# C5h1orf50 – Similar to human chromosome 1 open reading frame 50 in Rattus norvegicus [D4A7G9]

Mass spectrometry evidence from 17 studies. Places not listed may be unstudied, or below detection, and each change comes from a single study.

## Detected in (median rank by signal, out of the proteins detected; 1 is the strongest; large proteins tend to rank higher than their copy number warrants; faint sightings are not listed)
* liver — #1500 of 3600 (6 studies, 1200 to 1900)
* prostate — #1700 of 3900 (1 study)
* kidney — #2600 of 7600 (2 studies, 2100 to 3100)
* cardiomyocytes — #2300 of 4000 (1 study)
* submandibular gland — #2800 of 4700 (1 study)
* spinal cord — #3900 of 7100 (1 study)
* NR8383 cells — #4000 of 6000 (1 study)
* kidney tubules — #4100 of 5900 (1 study)
* bone marrow mesenchymal stromal cells — #4600 of 7300 (1 study)
* hippocampus — #4900 of 8500 (2 studies, 4300 to 5600)

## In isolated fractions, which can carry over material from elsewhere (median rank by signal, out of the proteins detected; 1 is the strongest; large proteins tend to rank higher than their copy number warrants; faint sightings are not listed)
* liver, microsomes — #1600 of 5400 (1 study)

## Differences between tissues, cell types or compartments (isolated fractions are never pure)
* Rattus norvegicus; brain vs liver: quantified only in liver (n=3)
* Rattus norvegicus; kidney vs liver: 2.2× lower (n=3)
* Rattus norvegicus; testis vs liver: 2.7× lower (n=3)